**accC, Acetyl-CoA/propionyl-CoA carboxylase, biotin carboxylation subunit, Nitrososphaera viennensis**

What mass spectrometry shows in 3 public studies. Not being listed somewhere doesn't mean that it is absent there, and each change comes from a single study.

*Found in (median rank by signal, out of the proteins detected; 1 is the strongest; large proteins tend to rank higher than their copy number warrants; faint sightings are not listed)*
• cultured cells  no. 380 of 1100 (2 studies, 57 to 700)

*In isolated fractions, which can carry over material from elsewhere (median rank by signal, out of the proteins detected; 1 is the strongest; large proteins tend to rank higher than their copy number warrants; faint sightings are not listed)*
• cultured cells, membranes  no. 140 of 530 (1 study)

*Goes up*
• 0.1 mM vs 2 mM inorganic carbon, with catalase — Nitrososphaera viennensis strain EN76 cultures — 3.4-fold (n=9)
• 0.25 mM vs 2 mM inorganic carbon, with catalase — Nitrososphaera viennensis strain EN76 cultures — 1.9-fold (n=5)